Title: Rattus norvegicus Slc8a3 (Sodium/calcium exchanger 3) [P70549]

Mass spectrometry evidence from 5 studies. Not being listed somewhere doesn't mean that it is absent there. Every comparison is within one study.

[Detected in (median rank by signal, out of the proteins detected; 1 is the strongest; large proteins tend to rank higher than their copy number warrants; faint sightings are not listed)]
lateral septum | no. 1600 of 3800 (1 study)
neocortex | no. 1700 of 3300 (1 study)
spinal cord | no. 2900 of 6000 (2 studies, 2000 to 3700)
neurointermediate lobe of pituitary | no. 4000 of 6800 (1 study)